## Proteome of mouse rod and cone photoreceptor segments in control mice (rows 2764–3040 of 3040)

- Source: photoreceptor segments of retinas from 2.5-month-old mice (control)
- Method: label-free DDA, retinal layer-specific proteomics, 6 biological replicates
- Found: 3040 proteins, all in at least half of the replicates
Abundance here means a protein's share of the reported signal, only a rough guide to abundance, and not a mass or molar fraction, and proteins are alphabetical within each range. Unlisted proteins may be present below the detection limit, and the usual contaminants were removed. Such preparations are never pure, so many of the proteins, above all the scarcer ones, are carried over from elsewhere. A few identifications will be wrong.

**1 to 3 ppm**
- A2m (Alpha-2-macroglobulin-P) [Q6GQT1] — annotated in: secreted
- Abca8b (ABC-type organic anion transporter ABCA8B) [Q8K440] — annotated in: cell membrane and basolateral cell membrane
- Abhd6 (Monoacylglycerol lipase ABHD6) [Q8R2Y0] — annotated in: late endosome membrane and lysosome
- Acot9 (Acyl-coenzyme A thioesterase 9, mitochondrial) [Q9R0X4] — annotated in: mitochondrion
- Agfg1 (Arf-GAP domain and FG repeat-containing protein 1) [Q8K2K6] — annotated in: nucleus and cytoplasmic vesicle
- Alg11 (GDP-Man:Man(3)GlcNAc(2)-PP-Dol alpha-1,2-mannosyltransferase) [Q3TZM9] — annotated in: endoplasmic reticulum
- Alms1 (Centrosome-associated protein ALMS1) [Q8K4E0] — annotated in: cytoplasm and cytoskeleton
- Ankfy1 (Rabankyrin-5) [Q810B6] — annotated in: cytoplasm and endosome membrane
- Anks1a (Ankyrin repeat and SAM domain-containing protein 1A) [P59672] — annotated in: cytoplasm and cell projection
- Ano2 (Anoctamin-2) [Q8CFW1] — annotated in: cell membrane
- Anxa2 (Annexin A2) [P07356] — annotated in: secreted and extracellular space
- Apip (Methylthioribulose-1-phosphate dehydratase) [Q9WVQ5] — annotated in: cytoplasm
- Arfrp1 (ADP-ribosylation factor-related protein 1) [Q8BXL7] — annotated in: Golgi
- Arhgap1 (Rho GTPase-activating protein 1) [Q5FWK3] — annotated in: cytoplasm
- Atp6ap1 (V-type proton ATPase subunit S1) [Q9R1Q9] — annotated in: endoplasmic reticulum and cytoplasmic vesicle
- Bcl7b (B-cell CLL/lymphoma 7 protein family member B) [Q921K9]
- Bnip3l (BCL2/adenovirus E1B 19 kDa protein-interacting protein 3-like) [Q9Z2F7] — annotated in: nucleus and endoplasmic reticulum
- Brd9 (Bromodomain-containing protein 9) [Q3UQU0] — annotated in: nucleus
- Brsk2 (Serine/threonine-protein kinase BRSK2) [Q69Z98] — annotated in: cytoplasm and cytoskeleton
- Capn2 (Calpain-2 catalytic subunit) [O08529] — annotated in: cytoplasm and cell membrane
- Capns1 (Calpain small subunit 1) [O88456] — annotated in: cytoplasm and cell membrane
- Ccm2 (Cerebral cavernous malformations protein 2 homolog) [Q8K2Y9] — annotated in: cytoplasm
- Ccnt1 (Cyclin-T1) [Q9QWV9] — annotated in: nucleus
- Cdh4 (Cadherin-4) [P39038] — annotated in: cell membrane
- Cdyl (Chromodomain Y-like protein) [Q9WTK2] — annotated in: nucleus and chromosome
- Cfl2 (Cofilin-2) [P45591] — annotated in: nucleus and cytoplasm
- Cggbp1 (CGG triplet repeat-binding protein 1) [Q8BHG9] — annotated in: nucleus
- Chtop (Chromatin target of PRMT1 protein) [Q9CY57] — annotated in: nucleus and nucleolus
- Cluap1 (Clusterin-associated protein 1) [Q8R3P7] — annotated in: cell projection and cilium
- Cntfr (Ciliary neurotrophic factor receptor subunit alpha) [O88507] — annotated in: cell membrane
- Coasy (Bifunctional coenzyme A synthase) [Q9DBL7] — annotated in: cytoplasm and mitochondrion
- Cops7b (COP9 signalosome complex subunit 7b) [Q8BV13] — annotated in: cytoplasm and nucleus
- Coq3 (Ubiquinone biosynthesis O-methyltransferase, mitochondrial) [Q8BMS4] — annotated in: mitochondrion
- Coro7 (Coronin-7) [Q9D2V7] — annotated in: Golgi and cytoplasmic vesicle
- Cpsf2 (Cleavage and polyadenylation specificity factor subunit 2) [O35218] — annotated in: nucleus
- Crot (Peroxisomal carnitine O-octanoyltransferase) [Q9DC50] — annotated in: peroxisome
- Cryba1 (Beta-crystallin A1) [P02525]
- Cstf3 (Cleavage stimulation factor subunit 3) [Q99LI7] — annotated in: nucleus
- Ctr9 (RNA polymerase-associated protein CTR9 homolog) [Q62018] — annotated in: nucleus
- Cxadr (Coxsackievirus and adenovirus receptor homolog) [P97792] — annotated in: cell membrane and basolateral cell membrane
- Cxxc1 (CXXC-type zinc finger protein 1) [Q9CWW7] — annotated in: nucleus
- Cyb5a (Cytochrome b5) [P56395] — annotated in: endoplasmic reticulum and microsome membrane
- Cygb (Cytoglobin) [Q9CX80] — annotated in: cytoplasm and nucleus
- Dhps (Deoxyhypusine synthase) [Q3TXU5]
- Dkc1 (H/ACA ribonucleoprotein complex subunit DKC1) [Q9ESX5] — annotated in: nucleus and nucleolus
- Ebna1bp2 (Probable rRNA-processing protein EBP2) [Q9D903] — annotated in: nucleus and nucleolus
- Ech1 (Delta(3,5)-Delta(2,4)-dienoyl-CoA isomerase, mitochondrial) [O35459] — annotated in: mitochondrion and peroxisome
- Ecpas (Proteasome adapter and scaffold protein ECM29) [Q6PDI5] — annotated in: endoplasmic reticulum and endosome
- Eefsec (Selenocysteine-specific elongation factor) [Q9JHW4] — annotated in: cytoplasm and nucleus
- Efhd2 (EF-hand domain-containing protein D2) [Q9D8Y0] — annotated in: membrane raft
- Eif1a (Eukaryotic translation initiation factor 1A) [Q60872] — annotated in: cytoplasm
- Eipr1 (EARP and GARP complex-interacting protein 1) [Q8K0G5] — annotated in: Golgi
- Engase (Cytosolic endo-beta-N-acetylglucosaminidase) [Q8BX80] — annotated in: cytoplasm and cytosol
- Exosc2 (Exosome complex component RRP4) [Q8VBV3] — annotated in: cytoplasm and nucleus
- Exosc4 (Exosome complex component RRP41) [Q921I9] — annotated in: cytoplasm and nucleus
- Fam107b (Protein FAM107B) [Q3TGF2]
- Fhip2a (FHF complex subunit HOOK interacting protein 2A) [Q8CDM8]
- Flnb (Filamin-B) [Q80X90] — annotated in: cytoplasm and cell cortex
- Fntb (Protein farnesyltransferase subunit beta) [Q8K2I1]
- Fxn (Frataxin, mitochondrial) [O35943] — annotated in: mitochondrion and cytoplasm
- Gabpb1 (GA-binding protein subunit beta-1) [Q00420] — annotated in: nucleus
- Galnt7 (N-acetylgalactosaminyltransferase 7) [Q80VA0] — annotated in: Golgi
- Gfap (Glial fibrillary acidic protein) [P03995] — annotated in: cytoplasm
- Gla (Alpha-galactosidase A) [P51569] — annotated in: lysosome
- Gns (N-acetylglucosamine-6-sulfatase) [Q8BFR4] — annotated in: lysosome
- Golga4 (Golgin subfamily A member 4) [Q91VW5] — annotated in: cytoplasm and Golgi
- Grb2 (Growth factor receptor-bound protein 2) [Q60631] — annotated in: nucleus and cytoplasm
- Gstt2 (Glutathione S-transferase theta-2) [Q61133] — annotated in: cytoplasm and cytosol
- Gtf2e1 (General transcription factor IIE subunit 1) [Q9D0D5] — annotated in: nucleus
- Gtf3c2 (General transcription factor 3C polypeptide 2) [Q8BL74] — annotated in: nucleus
- Hectd1 (E3 ubiquitin-protein ligase HECTD1) [Q69ZR2]
- Herc4 (Probable E3 ubiquitin-protein ligase HERC4) [Q6PAV2] — annotated in: cytoplasm and cytosol
- Hmg20a (High mobility group protein 20A) [Q9DC33] — annotated in: nucleus
- Hmgcs1 (Hydroxymethylglutaryl-CoA synthase, cytoplasmic) [Q8JZK9] — annotated in: cytoplasm
- Hs2st1 (Heparan sulfate 2-O-sulfotransferase 1) [Q8R3H7] — annotated in: Golgi
- Idi1 (Isopentenyl-diphosphate Delta-isomerase 1) [P58044] — annotated in: peroxisome
- Igsf11 (Immunoglobulin superfamily member 11) [P0C673] — annotated in: cell membrane
- Igsf8 (Immunoglobulin superfamily member 8) [Q8R366] — annotated in: cell membrane
- Ints14 (Integrator complex subunit 14) [Q8R3P6] — annotated in: nucleus
- Iws1 (Protein IWS1 homolog) [Q8C1D8] — annotated in: nucleus
- Jpt1 (Jupiter microtubule associated homolog 1) [P97825] — annotated in: nucleus and cytoplasm
- Kiaa0513 (Uncharacterized protein KIAA0513) [Q8R0A7]
- Llgl1 (Lethal(2) giant larvae protein homolog 1) [Q80Y17] — annotated in: early endosome membrane and Golgi
- Maz (Myc-associated zinc finger protein) [P56671] — annotated in: nucleus
- Mbd2 (Methyl-CpG-binding domain protein 2) [Q9Z2E1] — annotated in: nucleus and chromosome
- Mfap1b (Microfibrillar-associated protein 1B) [C0HKD9] — annotated in: nucleus
- Mrps30 (Large ribosomal subunit protein mL65) [Q9D0G0] — annotated in: mitochondrion
- Mrps7 (Small ribosomal subunit protein uS7m) [Q80X85] — annotated in: mitochondrion
- Mrrf (Ribosome-recycling factor, mitochondrial) [Q9D6S7] — annotated in: mitochondrion
- Myo1d (Unconventional myosin-Id) [Q5SYD0] — annotated in: cytoplasm and perikaryon
- Ncald (Neurocalcin-delta) [Q91X97]
- Nectin1 (Nectin-1) [Q9JKF6] — annotated in: cell membrane and cell junction
- Nek9 (Serine/threonine-protein kinase Nek9) [Q8K1R7] — annotated in: cytoplasm and nucleus
- Nelfa (Negative elongation factor A) [Q8BG30] — annotated in: nucleus
- Nfyb (Nuclear transcription factor Y subunit beta) [P63139] — annotated in: nucleus
- Ngdn (Neuroguidin) [Q9DB96] — annotated in: nucleus and nucleolus
- Nhp2 (H/ACA ribonucleoprotein complex subunit 2) [Q9CRB2] — annotated in: nucleus and nucleolus
- Nle1 (Notchless protein homolog 1) [Q8VEJ4] — annotated in: nucleus and nucleolus
- Nme7 (Nucleoside diphosphate kinase homolog 7) [Q9QXL8] — annotated in: cytoplasm and cytoskeleton
- Nop2 (28S rRNA (cytosine-C(5))-methyltransferase) [Q922K7] — annotated in: nucleus and nucleolus
- Npc1 (NPC intracellular cholesterol transporter 1) [O35604] — annotated in: late endosome membrane and lysosome
- Nup155 (Nuclear pore complex protein Nup155) [Q99P88] — annotated in: nucleus and nuclear pore complex
- Os9 (Protein OS-9) [Q8K2C7] — annotated in: endoplasmic reticulum
- Pacs2 (Phosphofurin acidic cluster sorting protein 2) [Q3V3Q7] — annotated in: endoplasmic reticulum and mitochondrion
- Papola (Poly(A) polymerase alpha) [Q61183] — annotated in: nucleus
- Pcp4 (Calmodulin regulator protein PCP4) [P63054]
- Pdcd5 (Programmed cell death protein 5) [P56812]
- Picalm (Phosphatidylinositol-binding clathrin assembly protein) [Q7M6Y3] — annotated in: cell membrane and membrane
- Pik3r4 (Phosphoinositide 3-kinase regulatory subunit 4) [Q8VD65] — annotated in: late endosome and cytoplasmic vesicle
- Pip4k2a (Phosphatidylinositol 5-phosphate 4-kinase type-2 alpha) [O70172] — annotated in: cell membrane and nucleus
- Pklr (Pyruvate kinase PKLR) [P53657]
- Plpp2 (Phospholipid phosphatase 2) [Q9DAX2] — annotated in: membrane and cell membrane
- Ppil3 (Peptidyl-prolyl cis-trans isomerase-like 3) [Q9D6L8]
- Ppp1r3g (Protein phosphatase 1 regulatory subunit 3G) [Q9CW07]
- Ppp4r3a (Serine/threonine-protein phosphatase 4 regulatory subunit 3A) [Q6P2K6] — annotated in: cytoplasm and cytoskeleton
- Ppt2 (Lysosomal thioesterase PPT2) [O35448] — annotated in: lysosome
- Pqbp1 (Polyglutamine-binding protein 1) [Q91VJ5] — annotated in: nucleus and cytoplasmic granule
- Psme3ip1 (PSME3-interacting protein) [Q91WE2] — annotated in: nucleus
- Psmg2 (Proteasome assembly chaperone 2) [Q9EST4] — annotated in: nucleus
- Ptbp3 (Polypyrimidine tract-binding protein 3) [Q8BHD7]
- Pten (Phosphatidylinositol 3,4,5-trisphosphate 3-phosphatase and dual-specificity protein phosphatase PTEN) [O08586] — annotated in: cytoplasm and nucleus
- Q80X32 (UPF0461 protein C5orf24 homolog)
- Q9CWU4 (UPF0690 protein C1orf52 homolog)
- Rab3gap2 (Rab3 GTPase-activating protein non-catalytic subunit) [Q8BMG7] — annotated in: cytoplasm and endoplasmic reticulum
- Rbm10 (RNA-binding protein 10) [Q99KG3] — annotated in: nucleus
- Rbm12 (RNA-binding protein 12) [Q8R4X3] — annotated in: nucleus
- Rbm19 (Probable RNA-binding protein 19) [Q8R3C6] — annotated in: nucleus and nucleolus
- Retreg2 (Reticulophagy regulator 2) [Q6NS82] — annotated in: endoplasmic reticulum
- Rfc4 (Replication factor C subunit 4) [Q99J62] — annotated in: nucleus
- Rfc5 (Replication factor C subunit 5) [Q9D0F6] — annotated in: nucleus
- Rhpn1 (Rhophilin-1) [Q61085]
- Rprd2 (Regulation of nuclear pre-mRNA domain-containing protein 2) [Q6NXI6]
- Rps6ka5 (Ribosomal protein S6 kinase alpha-5) [Q8C050] — annotated in: nucleus
- Rras (Ras-related protein R-Ras) [P10833] — annotated in: cell membrane
- Rrp1 (Ribosomal RNA processing protein 1 homolog A) [P56183] — annotated in: nucleus and nucleolus
- Rxra (Retinoic acid receptor RXR-alpha) [P28700] — annotated in: nucleus and cytoplasm
- Sap30bp (SAP30-binding protein) [Q02614] — annotated in: nucleus
- Scarb2 (Lysosome membrane protein 2) [O35114] — annotated in: lysosome
- Sec11c (Signal peptidase complex catalytic subunit SEC11C) [Q9D8V7] — annotated in: endoplasmic reticulum
- Selenoh (Selenoprotein H) [Q3UQA7]
- Sfr1 (Swi5-dependent recombination DNA repair protein 1 homolog) [Q8BP27] — annotated in: nucleus
- Shoc2 (Leucine-rich repeat protein SHOC-2) [O88520] — annotated in: cytoplasm and nucleus
- Sirpa (Tyrosine-protein phosphatase non-receptor type substrate 1) [P97797] — annotated in: membrane
- Sirt1 (NAD-dependent protein deacetylase sirtuin-1) [Q923E4] — annotated in: nucleus and pml body
- Slc12a6 (Solute carrier family 12 member 6) [Q924N4] — annotated in: cell membrane and basolateral cell membrane
- Slc2a3 (Solute carrier family 2, facilitated glucose transporter member 3) [P32037] — annotated in: cell membrane and perikaryon
- Snf8 (Vacuolar-sorting protein SNF8) [Q9CZ28] — annotated in: cytoplasm and endosome membrane
- Snx5 (Sorting nexin-5) [Q9D8U8] — annotated in: endosome and early endosome
- Sp2 (Transcription factor Sp2) [Q9D2H6] — annotated in: nucleus
- Spg7 (Mitochondrial inner membrane m-AAA protease component paraplegin) [Q3ULF4] — annotated in: mitochondrion
- Ssu72 (RNA polymerase II subunit A C-terminal domain phosphatase SSU72) [Q9CY97] — annotated in: nucleus and cytoplasm
- Taf7 (Transcription initiation factor TFIID subunit 7) [Q9R1C0] — annotated in: nucleus
- Taf9 (Transcription initiation factor TFIID subunit 9) [Q8VI33] — annotated in: nucleus
- Tbcd (Tubulin-specific chaperone D) [Q8BYA0] — annotated in: cell junction and tight junction
- Tbcel (Tubulin-specific chaperone cofactor E-like protein) [Q8C5W3] — annotated in: cytoplasm and cytoskeleton
- Tcof1 (Treacle protein) [O08784] — annotated in: nucleus and nucleolus
- Tfip11 (Tuftelin-interacting protein 11) [Q9ERA6] — annotated in: cytoplasm and nucleus
- Thoc1 (THO complex subunit 1) [Q8R3N6] — annotated in: nucleus and nucleoplasm
- Tmcc1 (Transmembrane and coiled-coil domains protein 1) [Q69ZZ6] — annotated in: endoplasmic reticulum
- Tmem87a (Transmembrane protein 87A) [Q8BXN9] — annotated in: cell membrane and Golgi
- Tprkb (EKC/KEOPS complex subunit Tprkb) [Q8QZZ7] — annotated in: cytoplasm and cytosol
- Trip12 (E3 ubiquitin-protein ligase TRIP12) [G5E870] — annotated in: nucleus and nucleoplasm
- Tssc4 (U5 small nuclear ribonucleoprotein TSSC4) [Q9JHE7] — annotated in: nucleus and cytoplasm
- Ubac2 (Ubiquitin-associated domain-containing protein 2) [Q8R1K1] — annotated in: endoplasmic reticulum
- Ube2j1 (Ubiquitin-conjugating enzyme E2 J1) [Q9JJZ4] — annotated in: endoplasmic reticulum
- Ube4b (Ubiquitin conjugation factor E4 B) [Q9ES00] — annotated in: cytoplasm and nucleus
- Uhrf2 (E3 ubiquitin-protein ligase UHRF2) [Q7TMI3] — annotated in: nucleus and chromosome
- Uprt (Uracil phosphoribosyltransferase homolog) [B1AVZ0] — annotated in: cytoplasm and nucleus
- Usp39 (Ubiquitin carboxyl-terminal hydrolase 39) [Q3TIX9] — annotated in: nucleus
- Vps51 (Vacuolar protein sorting-associated protein 51 homolog) [Q3UVL4] — annotated in: Golgi and recycling endosome
- Wdr26 (WD repeat-containing protein 26) [Q8C6G8] — annotated in: cytoplasm and nucleus
- Wdr89 (WD repeat-containing protein 89) [Q9D0R9]
- Wipi1 (WD repeat domain phosphoinositide-interacting protein 1) [Q8R3E3] — annotated in: Golgi and endosome
- Wrap73 (WD repeat-containing protein WRAP73) [Q9JM98] — annotated in: cytoplasm and cytoskeleton
- Yipf3 (Protein YIPF3) [Q3UDR8] — annotated in: cell membrane and Golgi
- Ythdf3 (YTH domain-containing family protein 3) [Q8BYK6] — annotated in: cytoplasm and cytosol
- Zbtb4 (Zinc finger and BTB domain-containing protein 4) [Q5F293] — annotated in: nucleus and chromosome
- Zc3h14 (Zinc finger CCCH domain-containing protein 14) [Q8BJ05] — annotated in: nucleus
- Zcchc8 (Zinc finger CCHC domain-containing protein 8) [Q9CYA6] — annotated in: nucleus and nucleoplasm
- Znf143 (Zinc finger protein 143) [O70230] — annotated in: nucleus
- Znf207 (BUB3-interacting and GLEBS motif-containing protein ZNF207) [Q9JMD0] — annotated in: nucleus and chromosome

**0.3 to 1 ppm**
- Ahcyl2 (Putative adenosylhomocysteinase 3) [Q68FL4] — annotated in: cytoplasm and microsome
- Akt2 (RAC-beta serine/threonine-protein kinase) [Q60823] — annotated in: cytoplasm and nucleus
- Ampd2 (AMP deaminase 2) [Q9DBT5]
- Atxn10 (Ataxin-10) [P28658] — annotated in: cytoplasm and perinuclear region
- B3galt6 (Beta-1,3-galactosyltransferase 6) [Q91Z92] — annotated in: Golgi
- Borcs6 (BLOC-1-related complex subunit 6) [Q9D6W8] — annotated in: lysosome
- Bpnt2 (Golgi-resident adenosine 3',5'-bisphosphate 3'-phosphatase) [Q80V26] — annotated in: Golgi
- Brd2 (Bromodomain-containing protein 2) [Q7JJ13] — annotated in: nucleus and chromosome
- Brf1 (Transcription factor IIIB 90 kDa subunit) [Q8CFK2] — annotated in: nucleus
- Brix1 (Ribosome biogenesis protein BRX1 homolog) [Q9DCA5] — annotated in: nucleus and nucleolus
- Cenpv (Centromere protein V) [Q9CXS4] — annotated in: chromosome and centromere
- Cep68 (Centrosomal protein of 68 kDa) [Q8C0D9] — annotated in: cytoplasm and cytoskeleton
- Chd7 (Chromodomain-helicase-DNA-binding protein 7) [A2AJK6] — annotated in: nucleus
- Chlsn (Cholesin) [Q9CXL3] — annotated in: secreted
- Cnst (Consortin) [Q8CBC4] — annotated in: cell membrane and Golgi
- Csad (Cysteine sulfinic acid decarboxylase) [Q9DBE0]
- Cstf1 (Cleavage stimulation factor subunit 1) [Q99LC2] — annotated in: nucleus
- Cstf2 (Cleavage stimulation factor subunit 2) [Q8BIQ5] — annotated in: nucleus
- Cwf19l1 (CWF19-like protein 1) [Q8CI33]
- Cyrib (CYFIP-related Rac1 interactor B) [Q921M7] — annotated in: membrane and mitochondrion
- Ddx50 (ATP-dependent RNA helicase DDX50) [Q99MJ9] — annotated in: nucleus and nucleolus
- Dr1 (Protein Dr1) [Q91WV0] — annotated in: nucleus
- Eed (Polycomb protein EED) [Q921E6] — annotated in: nucleus and chromosome
- Efr3a (Protein EFR3 homolog A) [Q8BG67] — annotated in: cell membrane and cytoplasm
- Emd (Emerin) [O08579] — annotated in: nucleus
- Enpp5 (Ectonucleotide pyrophosphatase/phosphodiesterase family member 5) [Q9EQG7] — annotated in: secreted and membrane
- Exosc1 (Exosome complex component CSL4) [Q9DAA6] — annotated in: nucleus and nucleolus
- Exosc5 (Exosome complex component RRP46) [Q9CRA8] — annotated in: nucleus and nucleolus
- Exosc6 (Exosome complex component MTR3) [Q8BTW3] — annotated in: cytoplasm and nucleus
- Exosc7 (Exosome complex exonuclease RRP42) [Q9D0M0] — annotated in: nucleus and nucleolus
- Fam32a (Protein FAM32A) [Q9CR80] — annotated in: nucleus
- Fiz1 (Flt3-interacting zinc finger protein 1) [Q9WTJ4] — annotated in: cytoplasm and nucleus
- Flot1 (Flotillin-1) [O08917] — annotated in: cell membrane and endosome
- Flot2 (Flotillin-2) [Q60634] — annotated in: cell membrane and membrane
- Folh1 (Glutamate carboxypeptidase 2) [O35409] — annotated in: cell membrane
- Gatad2b (Transcriptional repressor p66-beta) [Q8VHR5] — annotated in: nucleus and chromosome
- Golim4 (Golgi integral membrane protein 4) [Q8BXA1] — annotated in: Golgi and endosome membrane
- Gpalpp1 (GPALPP motifs-containing protein 1) [Q69ZC8]
- Gpatch11 (G patch domain-containing protein 11) [Q3UFS4] — annotated in: chromosome and centromere
- Gramd1b (Protein Aster-B) [Q80TI0] — annotated in: endoplasmic reticulum and cell membrane
- Gyg1 (Glycogenin-1) [Q9R062] — annotated in: cytoplasm and nucleus
- Hspa12a (Heat shock 70 kDa protein 12A) [Q8K0U4] — annotated in: cytoplasm and nucleus
- Hycc2 (Hyccin 2) [Q8C729] — annotated in: cytoplasm and cytosol
- Kdm2a (Lysine-specific demethylase 2A) [P59997] — annotated in: nucleus and nucleoplasm
- Leo1 (RNA polymerase-associated protein LEO1) [Q5XJE5] — annotated in: nucleus
- Lin7a (Protein lin-7 homolog A) [Q8JZS0] — annotated in: cell membrane and basolateral cell membrane
- Magi3 (Membrane-associated guanylate kinase, WW and PDZ domain-containing protein 3) [Q9EQJ9] — annotated in: cell membrane and cell junction
- Marcksl1 (MARCKS-related protein) [P28667] — annotated in: cytoplasm and cytoskeleton
- Mbd1 (Methyl-CpG-binding domain protein 1) [Q9Z2E2] — annotated in: nucleus and chromosome
- Morf4l2 (Mortality factor 4-like protein 2) [Q9R0Q4] — annotated in: nucleus
- Mras (Ras-related protein M-Ras) [O08989] — annotated in: cell membrane
- Ngfr (Tumor necrosis factor receptor superfamily member 16) [Q9Z0W1] — annotated in: cell membrane and cytoplasm
- Ofd1 (Centriole and centriolar satellite protein OFD1) [Q80Z25] — annotated in: cytoplasm and cytoskeleton
- Pnkp (Bifunctional polynucleotide phosphatase/kinase) [Q9JLV6] — annotated in: nucleus
- Polr2g (DNA-directed RNA polymerase II subunit RPB7) [P62488] — annotated in: nucleus
- Ppp1r9b (Neurabin-2) [Q6R891] — annotated in: cytoplasm and cytoskeleton
- Ppp4r2 (Serine/threonine-protein phosphatase 4 regulatory subunit 2) [Q0VGB7] — annotated in: cytoplasm and cytoskeleton
- Ppwd1 (Peptidylprolyl isomerase domain and WD repeat-containing protein 1) [Q8CEC6] — annotated in: nucleus
- Prkar2b (cAMP-dependent protein kinase type II-beta regulatory subunit) [P31324] — annotated in: cytoplasm and cell membrane
- Prpf38a (Pre-mRNA-splicing factor 38A) [Q4FK66] — annotated in: nucleus
- Ptprd (Receptor-type tyrosine-protein phosphatase delta) [Q64487] — annotated in: membrane
- Pum3 (Pumilio homolog 3) [Q8BKS9] — annotated in: nucleus and nucleolus
- Q8K039 (Uncharacterized protein KIAA1143 homolog)
- Rab4a (Ras-related protein Rab-4A) [P56371] — annotated in: membrane and cytoplasm
- Rab4b (Ras-related protein Rab-4B) [Q91ZR1] — annotated in: cell membrane and early endosome membrane
- Rab8b (Ras-related protein Rab-8B) [P61028] — annotated in: cell membrane and cytoplasmic vesicle
- Rbmx2 (RNA-binding motif protein, X-linked 2) [Q8R0F5] — annotated in: nucleus
- Rnf220 (E3 ubiquitin-protein ligase Rnf220) [Q6PDX6] — annotated in: cytoplasm and nucleus
- Rnf40 (E3 ubiquitin-protein ligase BRE1B) [Q3U319] — annotated in: nucleus
- Rpusd2 (Pseudouridylate synthase RPUSD2) [Q149F1]
- Rsbn1 (Lysine-specific demethylase 9) [Q80T69] — annotated in: nucleus
- Rsrc2 (Arginine/serine-rich coiled-coil protein 2) [A2RTL5]
- Scaf4 (SR-related and CTD-associated factor 4) [Q7TSH6] — annotated in: nucleus
- Scpep1 (Retinoid-inducible serine carboxypeptidase) [Q920A5] — annotated in: secreted
- Sh3glb2 (Endophilin-B2) [Q8R3V5] — annotated in: cytoplasm
- Slc14a1 (Urea transporter 1) [Q8VHL0] — annotated in: cell membrane and basolateral cell membrane
- Smap (Small acidic protein) [Q9R0P4]
- Sp4 (Transcription factor Sp4) [Q62445] — annotated in: nucleus
- Supt4h1a (Transcription elongation factor SPT4-A) [P63271] — annotated in: nucleus
- Sv2a (Synaptic vesicle glycoprotein 2A) [Q9JIS5] — annotated in: presynapse and cytoplasmic vesicle
- Thap11 (THAP domain-containing protein 11) [Q9JJD0] — annotated in: nucleus and cytoplasm
- Timm21 (Mitochondrial import inner membrane translocase subunit Tim21) [Q8CCM6] — annotated in: mitochondrion
- Tpm2 (Tropomyosin beta chain) [P58774] — annotated in: cytoplasm and cytoskeleton
- Trir (Telomerase RNA component interacting RNase) [Q9D735]
- Ttc33 (Tetratricopeptide repeat protein 33) [Q9D6K7]
- Ubl4a (Ubiquitin-like protein 4A) [P21126] — annotated in: cytoplasm and cytosol
- Vcam1 (Vascular cell adhesion protein 1) [P29533] — annotated in: cell membrane and secreted
- Wbp4 (WW domain-binding protein 4) [Q61048] — annotated in: nucleus
- Xrcc1 (DNA repair protein XRCC1) [Q60596] — annotated in: nucleus and chromosome
- Yju2 (Splicing factor YJU2) [Q9D6J3] — annotated in: nucleus
- Zbtb14 (Zinc finger and BTB domain-containing protein 14) [Q08376] — annotated in: nucleus
- Zbtb7a (Zinc finger and BTB domain-containing protein 7A) [O88939] — annotated in: nucleus
- Zmat2 (Zinc finger matrin-type protein 2) [Q9CPW7] — annotated in: nucleus

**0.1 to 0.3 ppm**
- Fyttd1 (UAP56-interacting factor) [Q91Z49] — annotated in: nucleus and nucleoplasm
- Rexo4 (RNA exonuclease 4) [Q6PAQ4] — annotated in: nucleus and nucleolus

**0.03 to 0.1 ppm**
- Rybp (RING1 and YY1-binding protein) [Q8CCI5] — annotated in: nucleus and cytoplasm